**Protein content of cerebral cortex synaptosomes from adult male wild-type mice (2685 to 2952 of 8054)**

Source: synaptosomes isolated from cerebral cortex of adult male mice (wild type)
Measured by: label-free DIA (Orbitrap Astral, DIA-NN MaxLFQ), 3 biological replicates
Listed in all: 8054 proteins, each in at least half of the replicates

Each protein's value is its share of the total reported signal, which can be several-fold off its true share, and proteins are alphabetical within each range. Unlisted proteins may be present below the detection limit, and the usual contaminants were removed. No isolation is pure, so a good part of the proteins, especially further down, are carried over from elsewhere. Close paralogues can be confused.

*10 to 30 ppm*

| gene | name | usual location |
| --- | --- | --- |
| Abce1 | ATP-binding cassette sub-family E member 1 | cytoplasm and mitochondrion |
| Abhd14b | Putative protein-lysine deacylase ABHD14B | cytoplasm and nucleus |
| Abhd17b | Alpha/beta hydrolase domain-containing protein 17B | cell membrane and recycling endosome membrane |
| Acad8 | Isobutyryl-CoA dehydrogenase, mitochondrial | mitochondrion |
| Acap2 | Arf-GAP with coiled-coil, ANK repeat and PH domain-containing protein 2 | endosome membrane and cell membrane |
| Ache | Acetylcholinesterase | synapse and secreted |
| Acta1 | Actin, alpha skeletal muscle | cytoplasm and cytoskeleton |
| Adam10 | Disintegrin and metalloproteinase domain-containing protein 10 | cell membrane and Golgi |
| Adcy1 | Adenylate cyclase type 1 | membrane and cell membrane |
| Adcy8 | Adenylate cyclase type 8 | cell membrane and basolateral cell membrane |
| Aimp2 | Aminoacyl tRNA synthase complex-interacting multifunctional protein 2 | cytoplasm and cytosol |
| Akap10 | A-kinase anchor protein 10, mitochondrial | mitochondrion and membrane |
| Alg1 | Chitobiosyldiphosphodolichol beta-mannosyltransferase | endoplasmic reticulum |
| Amigo1 | Amphoterin-induced protein 1 | cell membrane and perikaryon |
| Ap1s1 | AP-1 complex subunit sigma-1A | Golgi and cytoplasmic vesicle membrane |
| Ap3m1 | AP-3 complex subunit mu-1 | Golgi and cytoplasmic vesicle membrane |
| Apba1 | Amyloid-beta A4 precursor protein-binding family A member 1 | cytoplasm and perinuclear region |
| Araf | Serine/threonine-protein kinase A-Raf |  |
| Arcn1 | Coatomer subunit delta | cytoplasm and Golgi |
| Arhgap25 | Rho GTPase-activating protein 25 |  |
| Armc8 | Armadillo repeat-containing protein 8 | nucleus and cytoplasm |
| Asns | Asparagine synthetase [glutamine-hydrolyzing] |  |
| Asphd2 | Aspartate beta-hydroxylase domain-containing protein 2 | membrane |
| Atg13 | Autophagy-related protein 13 | cytoplasm and cytosol |
| Atg2b | Autophagy-related protein 2 homolog B | preautophagosomal structure membrane and lipid droplet |
| Atg3 | Ubiquitin-like-conjugating enzyme ATG3 | cytoplasm |
| Atl3 | Atlastin-3 | endoplasmic reticulum |
| Babam1 | BRISC and BRCA1-A complex member 1 | cytoplasm and nucleus |
| Bin2 | Bridging integrator 2 | cytoplasm and cell projection |
| Bmpr2 | Bone morphogenetic protein receptor type-2 | cell membrane |
| Brox | BRO1 domain-containing protein BROX | nucleus |
| Btf3l4 | Transcription factor BTF3 homolog 4 |  |
| Bub3 | Mitotic checkpoint protein BUB3 | nucleus and chromosome |
| Cacna1b | Voltage-dependent N-type calcium channel subunit alpha-1B | membrane |
| Camta2 | Calmodulin-binding transcription activator 2 | nucleus |
| Ccdc47 | PAT complex subunit CCDC47 | endoplasmic reticulum and rough endoplasmic reticulum membrane |
| Ccdc90b | Coiled-coil domain-containing protein 90B, mitochondrial | mitochondrion |
| Ccz1 | Vacuolar fusion protein CCZ1 homolog | lysosome |
| Cdk18 | Cyclin-dependent kinase 18 |  |
| Chmp1a | Charged multivesicular body protein 1a | cytoplasm and endosome membrane |
| Chmp1b1 | Charged multivesicular body protein 1B1 | cytoplasm and cytosol |
| Chmp2a | Charged multivesicular body protein 2a | late endosome membrane and cytoplasm |
| Cisd2 | CDGSH iron-sulfur domain-containing protein 2 | endoplasmic reticulum and mitochondrion |
| Clcn6 | H(+)/Cl(-) exchange transporter 6 | late endosome membrane |
| Cldnd1 | Claudin domain-containing protein 1 | cell junction and tight junction |
| Clpx | ATP-dependent clpX-like chaperone, mitochondrial | mitochondrion |
| Clstn1 | Calsyntenin-1 | postsynaptic cell membrane and endoplasmic reticulum |
| Cnnm4 | Metal transporter CNNM4 | cell membrane |
| Cnot1 | CCR4-NOT transcription complex subunit 1 | cytoplasm and p-body |
| Cntnap5a | Contactin-associated protein like 5-1 | membrane |
| Copz1 | Coatomer subunit zeta-1 | cytoplasm and Golgi |
| Coq10a |  |  |
| Cpped1 | Serine/threonine-protein phosphatase CPPED1 | cytoplasm |
| Cpsf7 | Cleavage and polyadenylation specificity factor subunit 7 | nucleus and cytoplasm |
| Cryl1 | Lambda-crystallin homolog | cytoplasm |
| Cyp2d22 |  |  |
| Cystm1 | Cysteine-rich and transmembrane domain-containing protein 1 | membrane |
| Czib | CXXC motif containing zinc binding protein |  |
| Dad1 | Dolichyl-diphosphooligosaccharide--protein glycosyltransferase subunit DAD1 | endoplasmic reticulum |
| Ddx42 | ATP-dependent RNA helicase DDX42 | cytoplasm and nucleus |
| Dennd5b | DENN domain-containing protein 5B | membrane |
| Depdc5 | GATOR1 complex protein DEPDC5 | lysosome and cytoplasm |
| Dgkz | Diacylglycerol kinase zeta | nucleus and cytoplasm |
| Dhodh | Dihydroorotate dehydrogenase (quinone), mitochondrial | mitochondrion |
| Dmwd | Dystrophia myotonica WD repeat-containing protein | cytoplasm and nucleus |
| Dpm1 | Dolichol-phosphate mannosyltransferase subunit 1 | endoplasmic reticulum |
| Echdc2 | Enoyl-CoA hydratase domain-containing protein 2, mitochondrial | mitochondrion |
| Eepd1 | Endonuclease/exonuclease/phosphatase family domain-containing protein 1 |  |
| Ehd4 | EH domain-containing protein 4 | early endosome membrane and recycling endosome membrane |
| Eif2s2 | Eukaryotic translation initiation factor 2 subunit 2 | cytoplasm and cytosol |
| Eif3c | Eukaryotic translation initiation factor 3 subunit C | cytoplasm |
| Eif3d | Eukaryotic translation initiation factor 3 subunit D | cytoplasm |
| Eif3g | Eukaryotic translation initiation factor 3 subunit G | cytoplasm and nucleus |
| Eif4g2 | Eukaryotic translation initiation factor 4 gamma 2 |  |
| Elavl4 | ELAV-like protein 4 | cytoplasm and perikaryon |
| Elfn1 | Protein ELFN1 | membrane and cell projection |
| Erbin | Erbin | cell junction and hemidesmosome |
| Ewsr1 | RNA-binding protein EWS | nucleus and cytoplasm |
| F8a1 | 40-kDa huntingtin-associated protein | cytoplasm and nucleus |
| Fam114a2 | Protein FAM114A2 |  |
| Fam3c | Protein FAM3C | secreted and cytoplasmic vesicle |
| Fam81a | Protein FAM81A | postsynaptic density and cytoplasm |
| Fam98b | Protein FAM98B | nucleus and cytoplasm |
| Fat3 | Protocadherin Fat 3 | membrane |
| Fibp | Acidic fibroblast growth factor intracellular-binding protein | nucleus and endomembrane system |
| Flna | Filamin-A | cytoplasm and cell cortex |
| Fmnl2 | Formin-like protein 2 |  |
| Frmd5 | FERM domain-containing protein 5 | cell junction and adherens junction |
| Fundc1 | FUN14 domain-containing protein 1 | mitochondrion |
| Gabra3 | Gamma-aminobutyric acid receptor subunit alpha-3 | postsynaptic cell membrane and cell membrane |
| Gclc | Glutamate--cysteine ligase catalytic subunit |  |
| Get4 | Golgi to ER traffic protein 4 homolog | cytoplasm and cytosol |
| Ggct | Gamma-glutamylcyclotransferase |  |
| Gigyf2 | GRB10-interacting GYF protein 2 |  |
| Gipc1 | PDZ domain-containing protein GIPC1 | cytoplasm and membrane |
| Gmppb | Mannose-1-phosphate guanylyltransferase catalytic subunit beta | cytoplasm |
| Gmpr | GMP reductase 1 |  |
| Gorasp2 | Golgi reassembly-stacking protein 2 | Golgi and endoplasmic reticulum |
| Gosr2 | Golgi SNAP receptor complex member 2 | Golgi and endoplasmic reticulum |
| Gpld1 | Phosphatidylinositol-glycan-specific phospholipase D | secreted |
| Gpr37 | Prosaposin receptor GPR37 | cell projection and dendrite |
| Gpsm1 | G-protein-signaling modulator 1 | cytoplasm and cytosol |
| Gss | Glutathione synthetase |  |
| Gusb | Beta-glucuronidase | lysosome and endoplasmic reticulum |
| H1-0 | Histone H1.0 | nucleus and chromosome |
| H2bc26/H2bu2 | Histone H2B type 3-B | nucleus and chromosome |
| Herc4 | Probable E3 ubiquitin-protein ligase HERC4 | cytoplasm and cytosol |
| Higd1a | HIG1 domain family member 1A, mitochondrial | mitochondrion |
| Hip1 | Huntingtin-interacting protein 1 | cytoplasm and nucleus |
| Hnrnpc | Heterogeneous nuclear ribonucleoproteins C1/C2 | nucleus |
| Hnrnpm | Heterogeneous nuclear ribonucleoprotein M | nucleus |
| Hsdl2 | Hydroxysteroid dehydrogenase-like protein 2 | peroxisome and mitochondrion |
| Htra2 | Serine protease HTRA2, mitochondrial | mitochondrion |
| Ilvbl | 2-hydroxyacyl-CoA lyase 2 | endoplasmic reticulum |
| Irgq | Immunity-related GTPase family Q protein | lysosome and cytoplasmic vesicle |
| Itfg1 | T-cell immunomodulatory protein | secreted and membrane |
| Itgb8 | Integrin beta-8 | cell membrane |
| Itpr3 | Inositol 1,4,5-trisphosphate-gated calcium channel ITPR3 | endoplasmic reticulum and cytoplasmic vesicle |
| Jup | Junction plakoglobin | cell junction and adherens junction |
| Khsrp | Far upstream element-binding protein 2 | nucleus and cytoplasm |
| Kifbp | KIF-binding protein | cytoplasm and cytoskeleton |
| Ldah | Lipid droplet-associated hydrolase | lipid droplet and endoplasmic reticulum |
| Lingo2 | Leucine-rich repeat and immunoglobulin-like domain-containing nogo receptor-interacting protein 2 | membrane |
| Lrrtm1 | Leucine-rich repeat transmembrane neuronal protein 1 | cell membrane and postsynaptic cell membrane |
| Lrrtm2 | Leucine-rich repeat transmembrane neuronal protein 2 | cell membrane and postsynaptic cell membrane |
| Lsm12 | Protein LSM12 | cytoplasm |
| Lsm14b | Protein LSM14 homolog B | cytoplasm and cytoplasmic ribonucleoprotein granule |
| Lztfl1 | Leucine zipper transcription factor-like protein 1 | cytoplasm |
| Macroh2a1 | Core histone macro-H2A.1 | nucleus and chromosome |
| Mapk8ip3 | C-Jun-amino-terminal kinase-interacting protein 3 | cytoplasm and Golgi |
| Mast1 | Microtubule-associated serine/threonine-protein kinase 1 | cell membrane and cytoplasm |
| Metap1 | Methionine aminopeptidase 1 | cytoplasm |
| Mfsd4a | Major facilitator superfamily domain-containing protein 4A | membrane |
| Mia3 | Transport and Golgi organization protein 1 homolog | endoplasmic reticulum |
| Miga1 | Mitoguardin 1 | mitochondrion |
| Mrpl10 | Large ribosomal subunit protein uL10m | mitochondrion |
| Mrpl2 | Large ribosomal subunit protein uL2m | mitochondrion |
| Mrpl3 | Large ribosomal subunit protein uL3m | mitochondrion |
| Mrpl37 | Large ribosomal subunit protein mL37 | mitochondrion |
| Mrpl46 | Large ribosomal subunit protein mL46 | mitochondrion |
| Mrps21 | Small ribosomal subunit protein bS21m | mitochondrion |
| Mrps25 | Small ribosomal subunit protein mS25 | mitochondrion |
| Mrps34 | Small ribosomal subunit protein mS34 | mitochondrion |
| Mtcl1 | Microtubule cross-linking factor 1 | lateral cell membrane and apical cell membrane |
| Nans | N-acetylneuraminate-9-phosphate synthase | cytoplasm |
| Nav1 | Neuron navigator 1 | cytoplasm and cytoskeleton |
| Nck2 | Cytoplasmic protein NCK2 | cytoplasm and endoplasmic reticulum |
| Nckap1l | Nck-associated protein 1-like | membrane and cytoplasm |
| Nedd4 | E3 ubiquitin-protein ligase NEDD4 | cytoplasm and nucleus |
| Nipa1 | Magnesium transporter NIPA1 | cell membrane and early endosome |
| Nlgn1 | Neuroligin-1 | cell membrane and postsynaptic density |
| Nmt2 | Glycylpeptide N-tetradecanoyltransferase 2 | cytoplasm and membrane |
| Nol3 | Nucleolar protein 3 | cytoplasm and mitochondrion |
| Nrbp2 | Nuclear receptor-binding protein 2 | cytoplasm |
| Nt5c2 | Cytosolic purine 5'-nucleotidase | cytoplasm and cytosol |
| Ntrk3 | NT-3 growth factor receptor | membrane |
| Nudt7 | Peroxisomal coenzyme A diphosphatase NUDT7 | peroxisome |
| Ocrl | Inositol polyphosphate 5-phosphatase OCRL | cytoplasmic vesicle and phagosome membrane |
| Olfm2 | Noelin-2 | secreted and synapse |
| Osbpl6 | Oxysterol-binding protein-related protein 6 | nucleus and cytoplasm |
| Paip1 | Polyadenylate-binding protein-interacting protein 1 | cytoplasm |
| Pak3 | Serine/threonine-protein kinase PAK 3 | cytoplasm |
| Pam16 | Mitochondrial import inner membrane translocase subunit TIM16 | mitochondrion |
| Pcdhga12 |  |  |
| Pde4d | 3',5'-cyclic-AMP phosphodiesterase 4D | cytoplasm and membrane |
| Pdlim1 | PDZ and LIM domain protein 1 | cytoplasm and cytoskeleton |
| Pfdn2 | Prefoldin subunit 2 | nucleus and cytoplasm |
| Pgam2 | Phosphoglycerate mutase 2 |  |
| Pgm3 | Phosphoacetylglucosamine mutase |  |
| Phaf1 | Phagosome assembly factor 1 | cytoplasm and preautophagosomal structure |
| Phkb | Phosphorylase b kinase regulatory subunit beta | cell membrane |
| Pick1 | PRKCA-binding protein | cytoplasm and perinuclear region |
| Pik3r1 | Phosphatidylinositol 3-kinase regulatory subunit alpha |  |
| Plaa | Phospholipase A-2-activating protein | nucleus and cytoplasm |
| Plxnb1 | Plexin-B1 | cell membrane |
| Pomgnt2 | Protein O-linked-mannose beta-1,4-N-acetylglucosaminyltransferase 2 | endoplasmic reticulum |
| Ppfia1 |  |  |
| Ppfia2 | Liprin-alpha-2 | cytoplasm and cell surface |
| Ppp1r21 | Protein phosphatase 1 regulatory subunit 21 | early endosome |
| Ppp4c | Serine/threonine-protein phosphatase 4 catalytic subunit | cytoplasm and nucleus |
| Pptc7 | Protein phosphatase PTC7 homolog | mitochondrion |
| Prcp | Lysosomal Pro-X carboxypeptidase | lysosome |
| Prickle2 | Prickle-like protein 2 | nucleus |
| Prkag1 | 5'-AMP-activated protein kinase subunit gamma-1 |  |
| Psip1 | PC4 and SFRS1-interacting protein | nucleus |
| Ptpn6 | Tyrosine-protein phosphatase non-receptor type 6 | cytoplasm and nucleus |
| Ptprg | Receptor-type tyrosine-protein phosphatase gamma | membrane |
| Ptprn | Receptor-type tyrosine-protein phosphatase-like N | membrane and cytoplasmic vesicle |
| Pvalb | Parvalbumin alpha |  |
| Qki | KH domain-containing RNA-binding protein QKI | cytoplasm and nucleus |
| Qrich1 | Transcriptional regulator QRICH1 | nucleus and cytoplasm |
| Rab9b | Ras-related protein Rab-9B | cell membrane and cytoplasmic vesicle |
| Rabgap1 | Rab GTPase-activating protein 1 | cytoplasm and cytosol |
| Ranbp2 | E3 SUMO-protein ligase RanBP2 | nucleus and nuclear pore complex |
| Rars2 | Probable arginine--tRNA ligase, mitochondrial | mitochondrion |
| Rasa1 |  |  |
| Rdh11 | Retinol dehydrogenase 11 | endoplasmic reticulum |
| Rdh12 | Retinol dehydrogenase 12 |  |
| Reps1 | RalBP1-associated Eps domain-containing protein 1 | membrane and clathrin-coated pit |
| Rhot2 | Mitochondrial Rho GTPase 2 | mitochondrion |
| Rmdn1 | Regulator of microtubule dynamics protein 1 | cytoplasm and cytoskeleton |
| Robo2 | Roundabout homolog 2 | membrane |
| Rp2 | Protein XRP2 | cell membrane and cell projection |
| Rps21 | Small ribosomal subunit protein eS21 | cytoplasm and cytosol |
| Rps6ka2 | Ribosomal protein S6 kinase alpha-2 | nucleus and cytoplasm |
| Rps6kc1 | Ribosomal protein S6 kinase delta-1 | cytoplasm and membrane |
| Rraga | Ras-related GTP-binding protein A | cytoplasm and nucleus |
| Rtn4ip1 | NAD(P)H oxidoreductase RTN4IP1, mitochondrial | mitochondrion |
| Rtn4rl1 | Reticulon-4 receptor-like 1 | cell membrane and membrane raft |
| Ruvbl2 | RuvB-like 2 | nucleus and nucleoplasm |
| Sacs | Sacsin | cytoplasm |
| Sec11c | Signal peptidase complex catalytic subunit SEC11C | endoplasmic reticulum |
| Sel1l | Protein sel-1 homolog 1 | endoplasmic reticulum |
| Serpina1d | Alpha-1-antitrypsin 1-4 | secreted |
| Set | Protein SET | cytoplasm and cytosol |
| Sez6l2 | Seizure 6-like protein 2 | cell membrane and endoplasmic reticulum |
| Sh3bgrl | Adapter Sh3bgrl | cytoplasm and cytosol |
| Sh3pxd2a | SH3 and PX domain-containing protein 2A | cytoplasm and cell projection |
| Sik3 | Serine/threonine-protein kinase SIK3 | cytoplasm |
| Sirt5 | NAD-dependent protein deacylase sirtuin-5, mitochondrial | mitochondrion and cytoplasm |
| Skic2 | Superkiller complex protein 2 | nucleus and cytoplasm |
| Slc1a1 | Excitatory amino acid transporter 3 | cell membrane and apical cell membrane |
| Slc23a2 | Solute carrier family 23 member 2 | cell membrane |
| Slc9a7 | Sodium/hydrogen exchanger 7 | Golgi and recycling endosome membrane |
| Smpd1 | Sphingomyelin phosphodiesterase | lysosome and lipid droplet |
| Snx17 | Sorting nexin-17 | cytoplasm and early endosome |
| Snx30 | Sorting nexin-30 | early endosome membrane |
| Spart | Spartin | cytoplasm and midbody |
| Spire1 | Protein spire homolog 1 | cytoplasm and cytoskeleton |
| Srsf2 | Serine/arginine-rich splicing factor 2 | nucleus and nucleoplasm |
| Srsf4 | Serine/arginine-rich splicing factor 4 | nucleus |
| Stim1 | Stromal interaction molecule 1 | cell membrane and endoplasmic reticulum |
| Stx5 | Syntaxin-5 | endoplasmic reticulum and Golgi |
| Sub1 | Activated RNA polymerase II transcriptional coactivator p15 | nucleus |
| Surf4 | Surfeit locus protein 4 | endoplasmic reticulum and Golgi |
| Synrg | Synergin gamma | cytoplasm and cytosol |
| Syt11 | Synaptotagmin-11 | cytoplasmic vesicle membrane and perikaryon |
| Taok1 | Serine/threonine-protein kinase TAO1 | cytoplasm |
| Timm10 | Mitochondrial import inner membrane translocase subunit Tim10 | mitochondrion |
| Tlnrd1 | Talin rod domain-containing protein 1 |  |
| Tmem109 | Voltage-gated monoatomic cation channel TMEM109 | nucleus and endoplasmic reticulum |
| Tmem143 | Transmembrane protein 143 | membrane |
| Tmem177 | Transmembrane protein 177 | mitochondrion |
| Tmsb4x | Thymosin beta-4 | cytoplasm and cytoskeleton |
| Tmx1 | Thioredoxin-related transmembrane protein 1 | endoplasmic reticulum and mitochondrion |
| Tpbg | Trophoblast glycoprotein | cell membrane |
| Tpd52 | Tumor protein D52 |  |
| Tpr | Nucleoprotein TPR | nucleus and nuclear pore complex |
| Trappc4 | Trafficking protein particle complex subunit 4 | postsynaptic cell membrane and Golgi |
| Ttpal | Alpha-tocopherol transfer protein-like |  |
| Txndc17 | Thioredoxin domain-containing protein 17 | cytoplasm |
| Ubap2l | Ubiquitin-associated protein 2-like | nucleus and chromosome |
| Ube2i | SUMO-conjugating enzyme UBC9 | nucleus and cytoplasm |
| Ube2z | Ubiquitin-conjugating enzyme E2 Z | cytoplasm and nucleus |
| Ubfd1 | Ubiquitin domain-containing protein UBFD1 |  |
| Uchl5 | Ubiquitin carboxyl-terminal hydrolase isozyme L5 | cytoplasm and nucleus |
| Ufd1 | Ubiquitin recognition factor in ER-associated degradation protein 1 | nucleus and cytoplasm |
| Ugcg | Ceramide glucosyltransferase | Golgi |
| Upf2 | Regulator of nonsense transcripts 2 | cytoplasm and perinuclear region |
| Usp31 |  |  |
| Vps35l | VPS35 endosomal protein-sorting factor-like | membrane and endosome |
| Vps4a | Vacuolar protein sorting-associated protein 4A | late endosome membrane and midbody |
| Vps8 | Vacuolar protein sorting-associated protein 8 homolog |  |
| Wipf3 | WAS/WASL-interacting protein family member 3 | cytoplasm |
| Yars2 | Tyrosine--tRNA ligase, mitochondrial | mitochondrion |
| Yif1b | Protein YIF1B | endoplasmic reticulum and Golgi |
| Zmpste24 | CAAX prenyl protease 1 homolog | endoplasmic reticulum and nucleus |
| Znf365 | Protein ZNF365 | cytoplasm and cytoskeleton |